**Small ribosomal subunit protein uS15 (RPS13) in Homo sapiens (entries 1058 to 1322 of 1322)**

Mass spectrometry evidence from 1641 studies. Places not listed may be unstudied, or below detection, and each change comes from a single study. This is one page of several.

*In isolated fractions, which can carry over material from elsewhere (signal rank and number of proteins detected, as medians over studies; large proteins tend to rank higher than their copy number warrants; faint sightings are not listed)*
fibroblasts, nucleus; rank 650 of 6600 (1 study)
PNT2 cells, membranes; rank 440 of 3000 (1 study)
MCF-12F cells, mitochondria; rank 370 of 2100 (1 study)
CD4+ T cells, extracellular vesicles; rank 260 of 1000 (1 study)
BJ fibroblasts, protein aggregates; rank 310 of 1500 (1 study)
fibroblasts, nucleus (Homo sapiens with Murine respirovirus); rank 670 of 6600 (1 study)
HEK293T cells, mitochondria; rank 440 of 2800 (2 studies, 280 to 590)
cardiac progenitor cells, extracellular vesicles; rank 240 of 880 (1 study)
MCF-7 cells, extracellular vesicles; rank 380 of 2100 (3 studies, 120 to 540)
HUVEC, extracellular matrix deposit; rank 350 of 1700 (1 study)
IMR-90 cells, lysosomes; rank 310 of 1300 (1 study)
EBV B lymphoblastoid cells, cell surface; rank 450 of 2700 (1 study)
Expi293F cells, extracellular vesicles; rank 470 of 2900 (1 study)
myeloma plasma cells, cell surface; rank 400 of 2000 (1 study)
brain microvascular endothelial cells, extracellular vesicles; rank 350 of 1500 (3 studies, 74 to 400)
HaCaT cells, culture medium; rank 320 of 1300 (1 study)
induced pluripotent stem cells, culture medium; rank 350 of 1600 (1 study)
trophectoderm stem cells, extracellular vesicles; rank 420 of 2300 (1 study)
SU-DHL-5 cells, chromatin; rank 520 of 3400 (1 study)
iPSC-derived astrocytes, extracellular vesicles; rank 540 of 3600 (1 study)
pancreatic cancer cells, culture medium; rank 330 of 1300 (1 study)
KBM-7 cells, chromatin; rank 520 of 3200 (1 study)
T47D cells, mitochondria; rank 420 of 2100 (1 study)
A549 cells, early endosomes (Homo sapiens with Influenza A virus); rank 800 of 7400 (1 study)
K562 cells, mitochondria insoluble fraction; rank 490 of 2700 (1 study)
HT-29 cells, extracellular vesicles; rank 460 of 2300 (1 study)
spinal cord, synaptoneurosomes; rank 700 of 5500 (1 study)
metastatic melanoma tissue, extracellular vesicles; rank 740 of 6000 (1 study)
ascites, extracellular vesicles; rank 380 of 1600 (2 studies, 330 to 430)
Jurkat cells, SMA-resistant membranes; rank 370 of 1500 (1 study)
U937 cells, culture medium; rank 440 of 2100 (1 study)
LNCaP cells, extracellular vesicles; rank 600 of 3800 (1 study)
KM12L4a cells, culture medium; rank 510 of 2700 (1 study)
angular gyrus, sarkosyl-insoluble fraction; rank 840 of 7500 (1 study)
MEG-01 cells, secretome; rank 480 of 2300 (1 study)
fetal cortex cerebroids, insoluble extracellular matrix fraction; rank 510 of 2500 (1 study)
SEM cells, cell surface; rank 500 of 2400 (1 study)
brain microvessels, microvessels; rank 410 of 1600 (1 study)
TOM-1 cells, cell surface; rank 490 of 2300 (1 study)
LAPC-4 cells, extracellular vesicles; rank 800 of 5600 (1 study)
MDA-MB-231 cells, sheddome supernatant; rank 490 of 2100 (1 study)
RS4;11 cells, cell surface; rank 570 of 2600 (1 study)
REH cells, cell surface; rank 530 of 2300 (1 study)
PANC-1 cells, extracellular vesicles; rank 560 of 2500 (1 study)
MCF10A cells, extracellular vesicles; rank 510 of 2100 (1 study)
K562 cells, mitochondria soluble fraction; rank 530 of 2200 (1 study)
SUP-B15 cells, cell surface; rank 550 of 2300 (1 study)
pancreatic cancer cell lines, nucleus; rank 610 of 2800 (1 study)
primary NK cells, extracellular vesicles; rank 490 of 1700 (1 study)
bronchial epithelial cells, mucus; rank 740 of 4000 (1 study)
HEK293 cells, culture medium; rank 600 of 2500 (1 study)
Caco-2 cells, culture medium; rank 550 of 2000 (1 study)
lung, soluble fraction; rank 600 of 2300 (1 study)
pancreatic cancer cell lines, culture medium; rank 810 of 4100 (1 study)
iPSC-derived cortical neurons, insoluble fraction; rank 740 of 3200 (1 study)
HAP1 cells, nucleus; rank 650 of 2400 (1 study)
BEAS-2B cells, nucleus; rank 790 of 3600 (1 study)
SHEP21N cells, membranes; rank 750 of 3200 (1 study)
HCT116 cells, mitochondria; rank 700 of 2700 (1 study)
fetal cortex cerebroids, cellular CHAPS-soluble fraction; rank 700 of 2700 (1 study)
RPE1 cells, chromatin; rank 920 of 4600 (1 study)
SH-SY5Y cells, cell surface; rank 650 of 2300 (1 study)
colorectal cancer organoids, culture medium; rank 830 of 3700 (1 study)
IMR-90 cells, soluble fraction; rank 1200 of 7100 (1 study)
Caco-2 cells, membranes; rank 710 of 2600 (1 study)
ARPE-19 cells, late endosomes; rank 690 of 2400 (1 study)
nasal epithelial cells, mucus; rank 900 of 4000 (1 study)
MDA-MB-231 cells, culture medium; rank 790 of 3000 (1 study)
lung cancer cell lines, culture medium; rank 960 of 4100 (1 study)
SH-SY5Y cells, mitochondria; rank 810 of 3000 (1 study)
A549 cells, late endosomes (Homo sapiens with Influenza A virus); rank 1300 of 7200 (1 study)
ASC52telo cells, extracellular vesicles; rank 910 of 3700 (1 study)
K562 cells, NP-40-soluble fraction; rank 1100 of 5400 (1 study)
MIA PaCa-2 cells, culture medium; rank 770 of 2600 (1 study)
PC-3 cells, membranes; rank 1000 of 4600 (1 study)
K562 cells, lysosomal insoluble fraction; rank 940 of 3600 (1 study)
brain white matter, myelin; rank 1100 of 4600 (1 study)
fibroblasts, cytosol; rank 1200 of 6100 (1 study)
iPSC-derived motor neurons, synaptosomes; rank 910 of 3300 (1 study)
colorectal cancer cell lines, culture medium; rank 1000 of 4100 (1 study)
HBEC34-KT cells, culture medium; rank 1100 of 5000 (1 study)
fibroblasts, cytosol (Homo sapiens with Murine respirovirus); rank 1300 of 5900 (1 study)
cancer-associated fibroblasts, culture medium; rank 1100 of 4100 (1 study)
cerebral cortex, synaptoneurosomes; rank 1300 of 5400 (1 study)
retinal pigment epithelium, mitochondria-enriched fraction; rank 1200 of 4100 (1 study)
SW480 cells, culture medium; rank 1400 of 5100 (1 study)
Huh7 cells, cytoplasm; rank 1400 of 5700 (1 study)

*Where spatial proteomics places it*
ribosome; Flp-In 293 cells, U2OS cells, SGBS adipocytes, THP-1 cells, iNeurons, CFBE41o- cells

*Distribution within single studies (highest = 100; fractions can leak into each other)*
thyroid cancer cells 100, pleura cancer cell lines 83, kidney cancer cell lines 75, soft tissue cancer cell lines 74, down to endometrium cancer cell lines 39
induced pluripotent stem cells 100, neural progenitor cells 78, cortical neurons 41
KOPN-8 cells cell surface 100, BEL-1 cells cell surface 60, EBV B lymphoblastoid cells cell surface 55, TOM-1 cells cell surface 48, down to RS4;11 cells cell surface 32
SD-1 cells 100, UT-7 cells 93, HEL92.1.7 cells 89, EOL-1 cells 82, down to HL-60 cells 43
fractions of trophectoderm stem cells: whole 100, nanovesicles 94, extracellular vesicles 46
pelvis 100, vertebra 70, skull 49
stromal vascular fraction 100, adipocytes 82, white adipose tissue 49
PANC-1 cells 100, MIA PaCa-2 cells 83, Panc 10.05 cells 79, AsPC-1 cells 74, down to SW1990 cells 53
pancreatic stellate cells 100, PANC-1 and stellate cell co-culture 47, PANC-1 cells 40
bone marrow reticulocytes 100
fractions of HEK293T cells: microsomes 100, REEP5-positive ER membrane vesicles 66, whole 38
fractions of HEK293T cells: microsomes 100, SEC61b-positive ER membrane vesicles 21, whole 19
fractions of MDA-MB-231 cells: large extracellular vesicles 100, blebbisomes 96, motile vesicles 46, small extracellular vesicles 34

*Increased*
PeS-9 (4 µM, 48 h) vs DMSO vehicle, in human 22Rv1 prostate cancer cells: 1.7× (n=3)
vemurafenib (24 h) vs untreated, in human A375 melanoma cells: 1.7× (n=3)
CR-1-31-B (10 nM, 36 h) vs DMSO, in human A375 melanoma cells: 1.6× (n=4)
EBV infection (2 days) vs uninfected, in primary B cells isolated from human peripheral blood and cultured: 1.4× (n=3)
EBV infection (4 days) vs uninfected, in primary B cells isolated from human peripheral blood and cultured: 1.5× (n=3)
EBV infection (7 days) vs uninfected, in primary B cells isolated from human peripheral blood and cultured: 1.5× (n=3)
EBV infection (14 days) vs uninfected, in primary B cells isolated from human peripheral blood and cultured: 1.4× (n=3)
7 days storage vs immediate processing, citrate tube, in large extracellular vesicles isolated from blood plasma of healthy adults: 6.5× (n=3)
bone marrow (immature) reticulocytes vs circulating reticulocytes, in human bone marrow reticulocytes vs human circulating reticulocytes isolated from peripheral blood: 4.4× (n=4)
triple-negative breast tumor vs matched adjacent non-tumor tissue, in surgically resected breast tissue from patients with triple-negative breast cancer: 2.4× (n=9)
48 h after BCR stimulation vs before stimulation, in primary chronic lymphocytic leukemia B cells from peripheral blood of patients, cultured ex vivo: 2.2× (n=6)
96 h after BCR stimulation vs before stimulation, in primary chronic lymphocytic leukemia B cells from peripheral blood of patients, cultured ex vivo: 4× (n=6)
colon tumour vs non-tumour mucosa, in extracellular vesicles isolated from the interstitium of human colon tissue: 2.8× (n=10)
MG132 vs DMSO in cysteine-free medium, in human HEK293T cells: 2.8× (n=4)
MLN4924 vs DMSO in cysteine-free medium, in human HEK293T cells: 1.8× (n=4)
MARCHF6 knockout vs non-targeting control, in human HEK293T cells: 1.4× (n=3)
HNF4A DNA-binding domain deletion vs wild type, at day 16, in immature hepatocytes (day 16 of differentiation) derived from human embryonic stem cells: 1.6× (n=4)
5 uM alpha-amanitin (24 h) vs DMSO control, in secretome (conditioned medium) of human Huh-7 cells: 1.4× (n=2)
aneurysm tissue without thrombus vs control aorta, in infrarenal abdominal aorta tissue from human adults: 1.8× (n=5)
JC polyomavirus infection (day 14) vs mock infection, in small extracellular vesicles from the supernatant of human iPSC-derived astrocytes: 1.6× (n=4)
JC polyomavirus infection (day 21) vs mock infection, in small extracellular vesicles from the supernatant of human iPSC-derived astrocytes: 1.9× (n=4)
JC polyomavirus infection (day 28) vs mock infection, in small extracellular vesicles from the supernatant of human iPSC-derived astrocytes: 2.1× (n=4)
diabetic kidney disease vs non-diseased kidney, in formalin-fixed paraffin-embedded kidney explant tissue from humans: 1.7× (n=5)
CL1-5 cell line vs CL1-0 cell line, in membrane proteins from human lung adenocarcinoma cell lines: 1.7× (n=3)
fibrotic uninvolved airways vs non-fibrotic control airways, in airway cells laser-microdissected from human lung tissue sections: 2.4× (n=6)
fibrotic honeycomb airways vs non-fibrotic control airways, in airway cells laser-microdissected from human lung tissue sections: 2.5× (n=6)
formalin-fixed paraffin-embedded vs fresh frozen preservation, in WHO grade I meningioma tumour tissue from patients: 3.6× (n=8)
PMA (96 h) vs untreated, in human MO3.13 oligodendroglial cell line: 1.7× (n=3)
SHP099 vs DMSO, in conditioned medium of human pancreatic stellate cells: 1.6× (n=3)
48 h after enzymatic dissociation vs undissociated monolayer, in human induced pluripotent stem cell-derived retinal pigment epithelium monolayers: 1.3× (n=3)
FT671 vs DMSO, undifferentiated, in human SH-SY5Y neuroblastoma cells: 1.8× (n=3)
7 days after wounding vs 1 day after wounding, in full-thickness skin biopsies from leg wounds of healthy older adults: 1.3× (n=14)
ELX/TEZ/IVA treatment vs baseline before treatment, in sputum of people with cystic fibrosis: 1.7× (n=23)
type B3 thymoma vs type A thymoma, in human thymus tissue: 1.7× (n=5)
TNF plus Smac mimetic plus IDN-6556 (7 h) vs untreated, in culture supernatant of human U937 cells: 3× (n=4)
IDN-6556 added to TNF plus Smac mimetic (7 h), in culture supernatant of human U937 cells: 3.1× (n=4)
RAD23B siRNA vs non-targeting control siRNA, in etoposide-induced senescent cells, in human WI-38 fibroblasts made senescent by etoposide treatment: 1.8× (n=4)

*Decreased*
thalidomide-degrader-resistant vs parental, in human A1847 ovarian cancer cells: 1.6× (n=4)
term vs second trimester gestation, in extracellular vesicles isolated from human amniotic fluid: 1.9× (n=6)
prototypic OROV BeAn infection vs mock, in brain organoids derived from human induced pluripotent stem cells: 2.2× (n=3)
novel reassortant OROV infection vs mock, in brain organoids derived from human induced pluripotent stem cells: 1.8× (n=3)
tazemetostat vs DMSO, wild-type HIV-1 infection, in human CD4+ T cells infected in vitro with wild-type HIV-1: 1.6× (n=6)
TWS119 (7 µmol/L) vs DMSO, in chronically stimulated human primary CD8+ T cells expanded in culture: 5.4× (n=3)
day 43 vs day 0 of differentiation, in human cerebral organoids derived from stem cells: 1.5× (n=4)
day 70 vs day 0 of differentiation, in human cerebral organoids derived from stem cells: 1.6× (n=4)
day 120 vs day 0 of differentiation, in human cerebral organoids derived from stem cells: 1.5× (n=4)
neurons vs neural progenitor cells, in cortical neurons differentiated from human induced pluripotent stem cells vs neural progenitor cells differentiated from human induced pluripotent stem cells: 2× (n=6)
cortical organoids (IDMA medium) vs undifferentiated iPSCs, in 10-week cortical organoids differentiated from human induced pluripotent stem cells vs human induced pluripotent stem cells (UCLiOO017-A-1 line): 2.4× (n=3)
cortical organoids (BrainPhys medium) vs undifferentiated iPSCs, in 10-week cortical organoids differentiated from human induced pluripotent stem cells vs human induced pluripotent stem cells (UCLiOO017-A-1 line): 1.9× (n=3)
FBL knockdown vs scrambled control, 96 h, in cultured human cells: 1.5× (n=3)
STM METTL3 inhibitor vs DMSO, in cultured human cells: 1.4× (n=4)
90 days of differentiation vs undifferentiated stem cells, in human neocortex-derived neuroepithelial stem cell cultures: 1.5× (n=3)
120 days of differentiation vs undifferentiated stem cells, in human neocortex-derived neuroepithelial stem cell cultures: 1.5× (n=2)
embryoid body differentiation vs undifferentiated stem cells, in embryoid bodies differentiated from human H9 embryonic stem cells vs human H9 embryonic stem cells: 1.4× (n=3)
embryoid body differentiation vs undifferentiated stem cells, in embryoid bodies differentiated from human HS980 embryonic stem cells vs human HS980 embryonic stem cells: 1.4× (n=3)
neoplastic parenchyma vs histologically healthy acinar parenchyma, in microdissected parenchymal regions of pancreas from pancreatic ductal adenocarcinoma patients: 2.9× (n=9)
HSV-1 infection 72 h vs 0 h, in human gingival fibroblasts cultured in vitro: 1.5× (n=3)
UVA irradiation (24 h) vs unirradiated, in human HaCaT keratinocyte cell line: 2.2× (n=5)
gefitinib-resistant HCC827/GR vs parental HCC827, in human HCC827 lung adenocarcinoma cells: 2× (n=3)
heat shock vs control, in crude chromatin fraction of human HEK293 cells: 2.2× (n=3)
MRPS31 knockout vs wild type, in human HEK293 cells: 1.8× (n=4)
chronic heat stress 39 °C for 4 days vs 37 °C, Hsp90α knockout, in human HEK293T cells: 1.5× (n=3)
14 days on 3D PDMS scaffolds vs day 0, in CD34-positive hematopoietic stem cells from mobilized peripheral blood of healthy donors, expanded in vitro: 1.8× (n=4)
day 12 of hepatogenic differentiation vs day 0 undifferentiated, in human induced pluripotent stem cells undergoing hepatogenic differentiation: 2.1× (n=4)
day 12 of HC3X differentiation vs day 0 undifferentiated, in human induced pluripotent stem cells undergoing hepatogenic differentiation: 2.4× (n=4)
day 20 of HC3X differentiation vs day 0 undifferentiated, in human induced pluripotent stem cells undergoing hepatogenic differentiation: 2.6× (n=4)
HK83 Δtle5 Δglh vs wild-type HK83, both with A. actinomycetemcomitans JP2, in immortalized human gingival keratinocyte HGEK-16 cells: 1.6× (n=6)
PSTK knockout vs wild type, in human HT-1080 cells: 1.5× (n=5)
ionizing radiation-induced senescence vs proliferating cells, in human hTERT RPE-1 retinal pigment epithelial cells: 1.6× (n=4)
poliovirus (3 h) vs mock, in polysomes isolated from human Huh7 cells: 1.6× (n=3)
poliovirus (4 h) vs mock, in polysomes isolated from human Huh7 cells: 1.7× (n=3)
day 7 vs day 0 of differentiation, in human imBMEP-A immortalized bone marrow erythroid progenitor cells: 2.2× (n=8)
induced hepatocytes vs iPSCs, both control, in induced hepatocytes differentiated from human iPSCs in culture vs human induced pluripotent stem cells: 2.7× (n=5)
differentiation time point 10 vs time point 1, in human iPSC-derived NGN2-induced glutamatergic neurons: 2.9× (n=2)
day 2 vs day 0 of neuronal differentiation, in H9 human embryonic stem cells differentiating into induced neurons by NGN2 induction: 1.4× (n=2)
day 4 vs day 0 of neuronal differentiation, in H9 human embryonic stem cells differentiating into induced neurons by NGN2 induction: 1.8× (n=2)
day 6 vs day 0 of neuronal differentiation, in H9 human embryonic stem cells differentiating into induced neurons by NGN2 induction: 1.9× (n=2)
day 8 vs day 0 of neuronal differentiation, in H9 human embryonic stem cells differentiating into induced neurons by NGN2 induction: 1.9× (n=2); this study has 2 more such comparisons
9 days of differentiation vs undifferentiated iPSCs, in human iPSC-derived NGN2-induced glial-free excitatory neurons (igNeurons) differentiated from iPSCs: 2.2× (n=3)
day 40 neurons vs undifferentiated iPSCs, in human iPSC-derived NGN2-induced glial-free excitatory neurons (igNeurons) differentiated from iPSCs: 5.5× (n=3)
day 7 of neuronal induction vs undifferentiated iPSCs, in human iPSC-derived cells carrying doxycycline-inducible NGN2, cultured feeder-free: 2.2× (n=3)
day 14 of neuronal induction vs undifferentiated iPSCs, in human iPSC-derived cells carrying doxycycline-inducible NGN2, cultured feeder-free: 2.3× (n=3)
day 60 vs day 5 of maturation, cTnC D65A mutant, in human iPSC-derived cardiomyocytes: 2.2× (n=3)
day 10 of neuronal differentiation vs undifferentiated iPSCs, in human KOLF2.1J iPSCs differentiated into neurons in culture: 2.3× (n=5)
day 14 of neuronal differentiation vs undifferentiated iPSCs, in human KOLF2.1J iPSCs differentiated into neurons in culture: 2.8× (n=5)
day 21 of neuronal differentiation vs undifferentiated iPSCs, in human KOLF2.1J iPSCs differentiated into neurons in culture: 2.6× (n=5)
day 28 of neuronal differentiation vs undifferentiated iPSCs, in human KOLF2.1J iPSCs differentiated into neurons in culture: 1.8× (n=5)
day 5 vs day 0 of doxycycline-induced NGN3 differentiation, in human NGN3-inducible iPSC-derived neurons (NGN3m line) differentiated in culture: 1.9× (n=3)
day 5 vs day 3 of doxycycline-induced NGN3 differentiation, in human NGN3-inducible iPSC-derived neurons (NGN3m line) differentiated in culture: 1.6× (n=3)
day 7 of differentiation vs day 0 iPSCs, in human Ff-I01 iPSCs differentiated into hepatocyte-like cells in 2D culture: 1.9× (n=3)
day 13 of differentiation vs day 0 iPSCs, in human Ff-I01 iPSCs differentiated into hepatocyte-like cells in 2D culture: 1.6× (n=3)
day 17 of differentiation vs day 0 iPSCs, in human Ff-I01 iPSCs differentiated into hepatocyte-like cells in 2D culture: 2× (n=2)
apical-out suspension culture vs Matrigel culture, both in differentiation medium for 6 days, in human jejunal enteroids derived from adult stem cells: 2.1× (n=4)
differentiation day 1 (24 h) vs proliferating myoblasts (day -1), in immortalized human KM155C25 skeletal muscle satellite cells: 1.4× (n=3)
differentiation day 2 (48 h) vs proliferating myoblasts (day -1), in immortalized human KM155C25 skeletal muscle satellite cells: 1.4× (n=3)
differentiation day 3 (72 h) vs proliferating myoblasts (day -1), in immortalized human KM155C25 skeletal muscle satellite cells: 1.9× (n=3)
differentiation day 4 (96 h) vs proliferating myoblasts (day -1), in immortalized human KM155C25 skeletal muscle satellite cells: 2.2× (n=3)
day 15 of differentiation vs day 0, wild type, in human LUHMES cells differentiated towards neurons in culture: 3× (n=3)
co-culture with neural progenitor cells vs spheroids alone, in human MCF-7 breast cancer cells FACS-sorted from 3D spheroids: 1.6× (n=4)
palbociclib (7 days) vs DMSO, in serum-containing medium, in human MDA-MB-231 breast cancer cells: 1.8× (n=2)
palbociclib (7 days) vs DMSO, serum-free medium for the last 24 h, in human MDA-MB-231 breast cancer cells: 1.3× (n=3)
palbociclib (7 days) vs DMSO, in serum-free culture medium of human MDA-MB-231 breast cancer cells: 1.3× (n=3)
10 nM crenolanib plus 50 nM HPI-1 vs DMSO control, in extracellular vesicles secreted by human MOLM-14 acute myeloid leukemia cells: 1.3× (n=3)
interferon gamma (M1 polarisation) vs M-CSF-only control, in surface proteins of human monocyte-derived macrophages differentiated in culture from CD14+ blood monocytes: 1.8× (n=2)
differentiation time point 10 vs time point 1, in human iPSC-derived patterned motor neurons: 2.8× (n=2)
day 21 neural stem cells vs day 0 iPSCs, in 3D neural stem cell spheroids derived from human SBAD2 iPSCs by neural induction vs human SBAD2 induced pluripotent stem cells: 3.8× (n=5)
acinar cell carcinoma vs normal, in formalin-fixed paraffin-embedded pancreas tissue from people: 2.1× (n=9)
pancreatoblastoma vs normal, in formalin-fixed paraffin-embedded pancreas tissue from people: 2× (n=9)
pancreatic ductal adenocarcinoma vs normal, in formalin-fixed paraffin-embedded pancreas tissue from people: 3.3× (n=9)
5 uM brequinar (24 h) vs DMSO, in human PaTu-8902 pancreatic cancer cells: 1.5× (n=3)
500 nM brequinar (7 days) vs DMSO, in human PaTu-8902 pancreatic cancer cells: 1.7× (n=3)
5 uM brequinar (7 days) vs DMSO, in human PaTu-8902 pancreatic cancer cells: 2.6× (n=3)
5 uM brequinar (24 h) vs DMSO, in human PaTu-8988T pancreatic cancer cells: 1.4× (n=3)
day 8 vs day 0 of neuronal induction, 2D culture, in human ReNcell neural stem cells differentiated into neurons: 1.5× (n=2)
day 18 vs day 0 of neuronal induction, 2D culture, in human ReNcell neural stem cells differentiated into neurons: 1.4× (n=2)
day 18 vs day 0 of neuronal induction, 3D culture, in human ReNcell neural stem cells differentiated into neurons: 1.4× (n=2)
differentiated vs undifferentiated, wild type, in human SH-SY5Y neuroblastoma cells: 1.6× (n=3)
retinoic acid in 10% FBS for 6 days vs undifferentiated, in human SH-SY5Y neuroblastoma cells: 2× (n=3)
retinoic acid then retinoic acid plus TPA in 10% FBS for 6 days vs undifferentiated, in human SH-SY5Y neuroblastoma cells: 2.3× (n=3)
retinoic acid in 3% FBS for 6 days vs undifferentiated, in human SH-SY5Y neuroblastoma cells: 1.7× (n=3)
retinoic acid then retinoic acid plus TPA in 3% FBS for 6 days vs undifferentiated, in human SH-SY5Y neuroblastoma cells: 1.9× (n=3)
500 nM decitabine vs untreated, in human SKOV3-IP1 ovarian cancer cells: 1.8× (n=3)
MZ1-resistant vs parental, in human SUM159 breast cancer cells: 1.6× (n=4)
oxaliplatin vs untreated, both with scramble siRNA, in human SW620 colorectal cancer cells: 3.7× (n=3)
oxaliplatin vs untreated, both with OGT knockdown, in human SW620 colorectal cancer cells: 6.6× (n=3)
DON vs untreated, in human U1 promonocytic cells latently infected with HIV-1: 1.4× (n=3)
DON plus prostratin vs untreated, in human U1 promonocytic cells latently infected with HIV-1: 1.6× (n=3)
DON vs untreated, in human U937 promonocytic cells: 1.6× (n=3)
DON plus prostratin vs untreated, in human U937 promonocytic cells: 1.6× (n=3)

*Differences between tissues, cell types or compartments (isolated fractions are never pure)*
late vs early endosomes, infected without amphotericin B, in Homo sapiens A549 cells: 1.6× lower (n=3)
density fraction 8 vs fraction 1, in extracellular vesicles isolated by density gradient from postmortem brain tissue of individuals with Alzheimer's disease: 6× higher (n=5)
P1 subpopulation vs unfractionated bulk sEVs, in Homo sapiens cardiac progenitor cells extracellular vesicles: 1.8× lower (n=4)
P1 vs P2 subpopulation, in small extracellular vesicles from human cardiac progenitor cell cultures, SEC-separated: 1.7× lower (n=4)
nucleus vs cytosol, resting cells, in Homo sapiens CD4+ T cells: 1.6× lower (n=3)
membrane/organelle fraction vs cytosol, resting cells, in Homo sapiens CD4+ T cells: 3× lower (n=3)
isolated cerebral vessels vs bulk cortical tissue, in cortical brain tissue of healthy adult humans: 2.4× higher (n=4)
nucleus vs cytoplasm in mock-infected cells, in Homo sapiens cultured cells: 3× higher (n=4)
cultured fibroblasts vs cultured keratinocytes, in Homo sapiens: 2.2× higher (n=5)
supermeres vs extracellular vesicle pellet, 2D culture, in conditioned medium of human DiFi colorectal cancer cells: 4.4× lower (n=3)
exomeres vs extracellular vesicle pellet, 3D culture, in conditioned medium of human DiFi colorectal cancer cells: 6.4× lower (n=3)
supermeres vs extracellular vesicle pellet, 3D culture, in conditioned medium of human DiFi colorectal cancer cells: quantified only in EV pellet 3D (n=3)
non-vesicular fraction vs small EVs, in conditioned medium of human DiFi colorectal cancer cells grown in a 3D hollow-fiber bioreactor: 5.9× higher (n=4)
foreskin fibroblasts vs HS980 embryonic stem cells, in Homo sapiens: 1.3× lower (n=3)
plasma membrane vs crude membrane in hCMEC/D3 cells, in Homo sapiens hCMEC/D3 cells: 1.5× lower (n=3)
nuclear fraction vs cytoplasmic fraction, in Homo sapiens HEK293F cells: 1.6× lower (n=4)
microsomes vs cell lysate, in human HEK293T cells expressing cleavable epitope-tagged REEP5: 2.5× higher (n=3)
microsomes vs cell lysate, in human HEK293T cells expressing cleavable epitope-tagged SEC61b: 4.9× higher (n=3)
30,000 g pellet vs 10,000 g pellet, in extracellular vesicles from conditioned medium of human Jurkat cells: 1.8× lower (n=3)
100,000 g pellet vs 10,000 g pellet, in extracellular vesicles from conditioned medium of human Jurkat cells: 1.8× lower (n=3)
KURAMOCHI vs NIHOVCAR3 cells, in Homo sapiens: 1.5× lower (n=6)
low-density vs normal-density neutrophils, both from G-CSF-treated donors, in Homo sapiens: 3.2× higher (n=6)
islets vs exocrine tissue, non-pregnant, in Homo sapiens: 2.4× lower (n=6)
PC3 vs 22RV1 cells, both vehicle controls in full medium, in Homo sapiens: 2.3× higher (n=2)
RKO cells vs iPSCs, in Homo sapiens: 1.4× lower (n=3)
skull vs pelvis, in Homo sapiens: 2.1× lower (n=15)
small extracellular vesicles vs cell lysate, in human SW480 colorectal cancer cells: 2.1× lower (n=3)
large extracellular vesicles vs cell lysate, in human SW480 colorectal cancer cells: 2.1× lower (n=3)
small extracellular vesicles vs cell lysate, in human SW620 colorectal cancer cells: 8.5× lower (n=3)
large extracellular vesicles vs cell lysate, in human SW620 colorectal cancer cells: 3.8× lower (n=3)
extracellular vesicles vs whole cell lysate, in Homo sapiens trophectoderm stem cells: 2× lower (n=6)
whole adipose tissue vs stromal vascular fraction, in Homo sapiens: 2× lower (n=7)

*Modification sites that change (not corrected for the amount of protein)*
S12 phosphorylation (P62277): USP7 inhibitor (4 h) vs untreated, in human retinal pigment epithelial cells: 1.4× higher (n=2)
S48 phosphorylation (P62277): 10% serum (10 min) vs untreated, in human ML-1 cells: 34× lower (n=4)
Y38 tyrosine phosphorylation (P62277): CSK inhibitor (15 min) vs DMSO, in human HBL1 B-cell lymphoma cells: 1.5× lower (n=3)